# Protein abundance in human A549 lung carcinoma cells grown in standard medium for 48 hours (rows 1–207 of 6228)

A549 is a widely used human lung adenocarcinoma cell line with epithelial features. These cells were the untreated reference in a study of deuterium-depleted water as an anticancer agent. They were grown for 48 hours in medium made with ordinary water, which contains about 150 ppm deuterium, and given only the drug vehicle.

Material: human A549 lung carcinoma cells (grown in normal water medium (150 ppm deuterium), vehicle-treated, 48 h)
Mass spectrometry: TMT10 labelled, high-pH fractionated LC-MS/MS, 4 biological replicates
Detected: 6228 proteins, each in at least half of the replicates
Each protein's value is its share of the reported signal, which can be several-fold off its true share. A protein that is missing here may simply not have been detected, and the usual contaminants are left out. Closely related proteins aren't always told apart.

| rank | symbol | description | amount (%) |
| --- | --- | --- | --- |
| 1 | PLEC | Plectin | 0.7 |
| 2 | AHNAK | Neuroblast differentiation-associated protein AHNAK | 0.65 |
| 3 | FLNA | Filamin-A | 0.64 |
| 4 | MYH9 | Myosin-9 | 0.61 |
| 5 | FLNB | Filamin-B | 0.56 |
| 6 | ACTB | Actin, cytoplasmic 1 | 0.55 |
| 7 | ACTN4 | Alpha-actinin-4 | 0.42 |
| 8 | HSP90AA1 | Heat shock protein HSP 90-alpha | 0.4 |
| 9 | ALDH1A1 | Aldehyde dehydrogenase 1A1 | 0.39 |
| 10 | SPTBN1 | Spectrin beta chain, non-erythrocytic 1 | 0.38 |
| 11 | SPTAN1 | Spectrin alpha chain, non-erythrocytic 1 | 0.38 |
| 12 | KRT8 | Keratin, type II cytoskeletal 8 | 0.37 |
| 13 | VIM | Vimentin | 0.35 |
| 14 | DYNC1H1 | Cytoplasmic dynein 1 heavy chain 1 | 0.34 |
| 15 | HSPA8 | Heat shock cognate 71 kDa protein | 0.34 |
| 16 | PRKDC | DNA-dependent protein kinase catalytic subunit | 0.32 |
| 17 | KRT18 | Keratin, type I cytoskeletal 18 | 0.32 |
| 18 | ANXA2/ANXA2P2 | Annexin A2 | 0.32 |
| 19 | PKM | Pyruvate kinase PKM | 0.32 |
| 20 | MAP1B | Microtubule-associated protein 1B | 0.3 |
| 21 | ENO1 | Alpha-enolase | 0.27 |
| 22 | EEF2 | Elongation factor 2 | 0.26 |
| 23 | AHNAK2 | Protein AHNAK2 | 0.26 |
| 24 | VCL | Vinculin | 0.25 |
| 25 | GAPDH | Glyceraldehyde-3-phosphate dehydrogenase | 0.25 |
| 26 | TLN1 | Talin-1 | 0.25 |
| 27 | NCL | Nucleolin | 0.25 |
| 28 | FASN | Fatty acid synthase | 0.22 |
| 29 | EEF1A1/EEF1A1P5 | Elongation factor 1-alpha 1 | 0.22 |
| 30 | HSPA9 | Stress-70 protein, mitochondrial | 0.22 |
| 31 | MYOF | Myoferlin | 0.21 |
| 32 | TUBA1B/TUBA1A | Tubulin alpha-1B chain | 0.21 |
| 33 | HSP90B1 | Endoplasmin | 0.21 |
| 34 | LMNA | Prelamin-A/C | 0.2 |
| 35 | HNRNPU | Heterogeneous nuclear ribonucleoprotein U | 0.2 |
| 36 | ACLY | ATP-citrate synthase | 0.2 |
| 37 | HSPA4 | Heat shock 70 kDa protein 4 | 0.19 |
| 38 | G6PD | Glucose-6-phosphate 1-dehydrogenase | 0.19 |
| 39 | CLTC | Clathrin heavy chain 1 | 0.19 |
| 40 | HSPD1 | 60 kDa heat shock protein, mitochondrial | 0.19 |
| 41 | PPIA | Peptidyl-prolyl cis-trans isomerase A | 0.18 |
| 42 | MSN | Moesin | 0.18 |
| 43 | MKI67 | Proliferation marker protein Ki-67 | 0.18 |
| 44 | IQGAP1 | Ras GTPase-activating-like protein IQGAP1 | 0.17 |
| 45 | TKT | Transketolase | 0.17 |
| 46 | TPR | Nucleoprotein TPR | 0.17 |
| 47 | HSPA5 | Endoplasmic reticulum chaperone BiP | 0.17 |
| 48 | STIP1 | Stress-induced-phosphoprotein 1 | 0.17 |
| 49 | EPRS1 | Bifunctional glutamate/proline--tRNA ligase | 0.17 |
| 50 | VCP | Transitional endoplasmic reticulum ATPase | 0.17 |
| 51 | HSP90AB1 | Heat shock protein HSP 90-beta | 0.17 |
| 52 | RRBP1 | Ribosome-binding protein 1 | 0.16 |
| 53 | KRT7 | Keratin, type II cytoskeletal 7 | 0.16 |
| 54 | TUBB4B | Tubulin beta-4B chain | 0.16 |
| 55 | YWHAE | 14-3-3 protein epsilon | 0.16 |
| 56 | YWHAZ | 14-3-3 protein zeta/delta | 0.16 |
| 57 | PGK1 | Phosphoglycerate kinase 1 | 0.15 |
| 58 | LDHA | L-lactate dehydrogenase A chain | 0.15 |
| 59 | RANBP2 | E3 SUMO-protein ligase RanBP2 | 0.15 |
| 60 | ALDOA | Fructose-bisphosphate aldolase A | 0.15 |
| 61 | HNRNPA2B1 | Heterogeneous nuclear ribonucleoproteins A2/B1 | 0.15 |
| 62 | P4HB | Protein disulfide-isomerase | 0.15 |
| 63 | TOP2A | DNA topoisomerase 2-alpha | 0.15 |
| 64 | GPI | Glucose-6-phosphate isomerase | 0.15 |
| 65 | H2BC4/H2BC15/H2BC9/… | Histone H2B type 1-C/E/F/G/I | 0.15 |
| 66 | MAP4 | Microtubule-associated protein 4 | 0.14 |
| 67 | MYH10 | Myosin-10 | 0.14 |
| 68 | ATP2A2 | Sarcoplasmic/endoplasmic reticulum calcium ATPase 2 | 0.14 |
| 69 | CALD1 | Caldesmon | 0.14 |
| 70 | HNRNPM | Heterogeneous nuclear ribonucleoprotein M | 0.14 |
| 71 | EEF1G | Elongation factor 1-gamma | 0.13 |
| 72 | EIF3A | Eukaryotic translation initiation factor 3 subunit A | 0.13 |
| 73 | H1-3 | Histone H1.3 | 0.13 |
| 74 | MACF1 | Microtubule-actin cross-linking factor 1, isoforms 1/2/3/4/5 | 0.13 |
| 75 | ANXA1 | Annexin A1 | 0.13 |
| 76 | PDIA4 | Protein disulfide-isomerase A4 | 0.13 |
| 77 | DDX21 | Nucleolar RNA helicase 2 | 0.13 |
| 78 | CFL1 | Cofilin-1 | 0.13 |
| 79 | LRPPRC | Leucine-rich PPR motif-containing protein, mitochondrial | 0.13 |
| 80 | LDHB | L-lactate dehydrogenase B chain | 0.13 |
| 81 | AKR1B10 | Aldo-keto reductase family 1 member B10 | 0.13 |
| 82 | PGD | 6-phosphogluconate dehydrogenase, decarboxylating | 0.13 |
| 83 | CCT8 | T-complex protein 1 subunit theta | 0.13 |
| 84 | BASP1 | Brain acid soluble protein 1 | 0.13 |
| 85 | EIF4A1 | Eukaryotic initiation factor 4A-I | 0.12 |
| 86 | DHX9 | ATP-dependent RNA helicase A | 0.12 |
| 87 | KTN1 | Kinectin | 0.12 |
| 88 | SND1 | Staphylococcal nuclease domain-containing protein 1 | 0.12 |
| 89 | SNRNP200 | U5 small nuclear ribonucleoprotein 200 kDa helicase | 0.12 |
| 90 | PLS3 | Plastin-3 | 0.12 |
| 91 | NUMA1 | Nuclear mitotic apparatus protein 1 | 0.12 |
| 92 | RPL5 | Large ribosomal subunit protein uL18 | 0.12 |
| 93 | CANX | Calnexin | 0.12 |
| 94 | RNF213 | E3 ubiquitin-protein ligase RNF213 | 0.12 |
| 95 | EZR | Ezrin | 0.12 |
| 96 | GCN1 | Stalled ribosome sensor GCN1 | 0.12 |
| 97 | HNRNPK | Heterogeneous nuclear ribonucleoprotein K | 0.12 |
| 98 | XRCC5 | X-ray repair cross-complementing protein 5 | 0.11 |
| 99 | PDCD6IP | Programmed cell death 6-interacting protein | 0.11 |
| 100 | XRCC6 | X-ray repair cross-complementing protein 6 | 0.11 |
| 101 | KIF5B | Kinesin-1 heavy chain | 0.11 |
| 102 | ACTC1/ACTA1/ACTA2/… | Actin, alpha cardiac muscle 1 | 0.11 |
| 103 | HSPA1B/HSPA1A | Heat shock 70 kDa protein 1B | 0.11 |
| 104 | FKBP4 | Peptidyl-prolyl cis-trans isomerase FKBP4 | 0.11 |
| 105 | PRDX1 | Peroxiredoxin-1 | 0.11 |
| 106 | RPL3 | Large ribosomal subunit protein uL3 | 0.11 |
| 107 | SLC3A2 | Amino acid transporter heavy chain SLC3A2 | 0.11 |
| 108 | PABPC1/PABPC3 | Polyadenylate-binding protein 1 | 0.11 |
| 109 | DDX5 | Probable ATP-dependent RNA helicase DDX5 | 0.11 |
| 110 | HSPH1 | Heat shock protein 105 kDa | 0.11 |
| 111 | PRPF8 | Pre-mRNA-processing-splicing factor 8 | 0.11 |
| 112 | DDX3X | ATP-dependent RNA helicase DDX3X | 0.11 |
| 113 | PARP1 | Poly [ADP-ribose] polymerase 1 | 0.11 |
| 114 | ATP5F1A | ATP synthase F(1) complex subunit alpha, mitochondrial | 0.11 |
| 115 | NPM1 | Nucleophosmin | 0.1 |
| 116 | AARS1 | Alanine--tRNA ligase, cytoplasmic | 0.1 |
| 117 | MTHFD1 | C-1-tetrahydrofolate synthase, cytoplasmic | 0.1 |
| 118 | SFPQ | Splicing factor, proline- and glutamine-rich | 0.1 |
| 119 | FSCN1 | Fascin | 0.1 |
| 120 | AKR1C3 | Aldo-keto reductase family 1 member C3 | 0.1 |
| 121 | ASPH | Aspartyl/asparaginyl beta-hydroxylase | 0.1 |
| 122 | PA2G4 | Proliferation-associated protein 2G4 | 0.1 |
| 123 | HNRNPA1/HNRNPA1L2 | Heterogeneous nuclear ribonucleoprotein A1 | 0.1 |
| 124 | PFN1 | Profilin-1 | 0.1 |
| 125 | ROCK2 | Rho-associated protein kinase 2 | 0.1 |
| 126 | IMMT | MICOS complex subunit MIC60 | 0.1 |
| 127 | CCT5 | T-complex protein 1 subunit epsilon | 0.1 |
| 128 | SMC2 | Structural maintenance of chromosomes protein 2 | 0.1 |
| 129 | RACK1 | Small ribosomal subunit protein RACK1 | 0.099 |
| 130 | HUWE1 | E3 ubiquitin-protein ligase HUWE1 | 0.099 |
| 131 | TPM1 | Tropomyosin alpha-1 chain | 0.099 |
| 132 | RPS27A | Ubiquitin-ribosomal protein eS31 fusion protein | 0.099 |
| 133 | UGDH | UDP-glucose 6-dehydrogenase | 0.098 |
| 134 | HDLBP | Vigilin | 0.096 |
| 135 | ITGB1 | Integrin beta-1 | 0.096 |
| 136 | CKAP4 | Cytoskeleton-associated protein 4 | 0.096 |
| 137 | CSRP1 | Cysteine and glycine-rich protein 1 | 0.095 |
| 138 | TCOF1 | Treacle protein | 0.095 |
| 139 | RBMX | RNA-binding motif protein, X chromosome | 0.095 |
| 140 | RPL4 | Large ribosomal subunit protein uL4 | 0.095 |
| 141 | HNRNPH1 | Heterogeneous nuclear ribonucleoprotein H | 0.095 |
| 142 | AHCY | Adenosylhomocysteinase | 0.095 |
| 143 | SSB | Lupus La protein | 0.094 |
| 144 | RPS3A | Small ribosomal subunit protein eS1 | 0.094 |
| 145 | LMNB1 | Lamin-B1 | 0.094 |
| 146 | PSMD1 | 26S proteasome non-ATPase regulatory subunit 1 | 0.093 |
| 147 | SMC4 | Structural maintenance of chromosomes protein 4 | 0.093 |
| 148 | MATR3 | Matrin-3 | 0.092 |
| 149 | EIF4G1 | Eukaryotic translation initiation factor 4 gamma 1 | 0.092 |
| 150 | TJP1 | Tight junction protein 1 | 0.092 |
| 151 | NME2 | Nucleoside diphosphate kinase B | 0.091 |
| 152 | NONO | Non-POU domain-containing octamer-binding protein | 0.091 |
| 153 | VDAC1 | Non-selective voltage-gated ion channel VDAC1 | 0.091 |
| 154 | YWHAQ | 14-3-3 protein theta | 0.091 |
| 155 | SYNCRIP | Heterogeneous nuclear ribonucleoprotein Q | 0.091 |
| 156 | CAD | Multifunctional protein CAD | 0.09 |
| 157 | RDX | Radixin | 0.09 |
| 158 | CALR | Calreticulin | 0.09 |
| 159 | CCT7 | T-complex protein 1 subunit eta | 0.09 |
| 160 | ILF3 | Interleukin enhancer-binding factor 3 | 0.09 |
| 161 | CKAP5 | Cytoskeleton-associated protein 5 | 0.09 |
| 162 | PDIA3 | Protein disulfide-isomerase A3 | 0.09 |
| 163 | HNRNPL | Heterogeneous nuclear ribonucleoprotein L | 0.09 |
| 164 | CTTN | Src substrate cortactin | 0.089 |
| 165 | SMC1A | Structural maintenance of chromosomes protein 1A | 0.089 |
| 166 | SAFB | Scaffold attachment factor B1 | 0.089 |
| 167 | ACTN1 | Alpha-actinin-1 | 0.089 |
| 168 | ATP1A1 | Sodium/potassium-transporting ATPase subunit alpha-1 | 0.088 |
| 169 | YWHAG | 14-3-3 protein gamma | 0.087 |
| 170 | CSE1L | Exportin-2 | 0.087 |
| 171 | TPI1 | Triosephosphate isomerase | 0.087 |
| 172 | UBA1 | Ubiquitin-like modifier-activating enzyme 1 | 0.087 |
| 173 | DDX46 | Probable ATP-dependent RNA helicase DDX46 | 0.086 |
| 174 | PFKP | ATP-dependent 6-phosphofructokinase, platelet type | 0.086 |
| 175 | COPA | Coatomer subunit alpha | 0.086 |
| 176 | TRIM28 | Transcription intermediary factor 1-beta | 0.085 |
| 177 | H4C1 | Histone H4 | 0.085 |
| 178 | PRRC2C | Protein PRRC2C | 0.084 |
| 179 | HMGB1/HMGB1P1 | High mobility group protein B1 | 0.084 |
| 180 | WDR1 | WD repeat-containing protein 1 | 0.084 |
| 181 | HNRNPA3 | Heterogeneous nuclear ribonucleoprotein A3 | 0.084 |
| 182 | GTF2I | General transcription factor II-I | 0.083 |
| 183 | MCM6 | DNA replication licensing factor MCM6 | 0.083 |
| 184 | DSP | Desmoplakin | 0.083 |
| 185 | HADHA | Trifunctional enzyme subunit alpha, mitochondrial | 0.083 |
| 186 | SF3B1 | Splicing factor 3B subunit 1 | 0.083 |
| 187 | AKAP12 | A-kinase anchor protein 12 | 0.082 |
| 188 | TAGLN2 | Transgelin-2 | 0.082 |
| 189 | CAST | Calpastatin | 0.082 |
| 190 | CAND1 | Cullin-associated NEDD8-dissociated protein 1 | 0.082 |
| 191 | GDI2 | Rab GDP dissociation inhibitor beta | 0.082 |
| 192 | HNRNPC | Heterogeneous nuclear ribonucleoproteins C1/C2 | 0.082 |
| 193 | CAP1 | Adenylyl cyclase-associated protein 1 | 0.081 |
| 194 | RPS3 | Small ribosomal subunit protein uS3 | 0.081 |
| 195 | ALDH3A1 | Aldehyde dehydrogenase, dimeric NADP-preferring | 0.081 |
| 196 | CCT4 | T-complex protein 1 subunit delta | 0.081 |
| 197 | CCT2 | T-complex protein 1 subunit beta | 0.081 |
| 198 | UCHL1 | Ubiquitin carboxyl-terminal hydrolase isozyme L1 | 0.081 |
| 199 | TALDO1 | Transaldolase | 0.08 |
| 200 | GOLGB1 | Golgin subfamily B member 1 | 0.08 |
| 201 | RPS4X | Small ribosomal subunit protein eS4, X isoform | 0.08 |
| 202 | EPB41L2 | Band 4.1-like protein 2 | 0.08 |
| 203 | YBX1 | Y-box-binding protein 1 | 0.08 |
| 204 | DARS1 | Aspartate--tRNA ligase, cytoplasmic | 0.08 |
| 205 | SUPT16H | FACT complex subunit SPT16 | 0.079 |
| 206 | PDCD11 | Protein RRP5 homolog | 0.079 |
| 207 | EIF5B | Eukaryotic translation initiation factor 5B | 0.079 |

Large cytoskeletal and scaffold proteins such as plectin, AHNAK, filamins A and B and non-muscle myosin-9 lead the list, with keratins 8 and 18 marking the epithelial origin. Aldehyde dehydrogenase 1A1 ranks unusually high, which fits this line's strong detoxification and antioxidant programme. Vimentin is also abundant, so these cells carry both epithelial and mesenchymal intermediate filaments.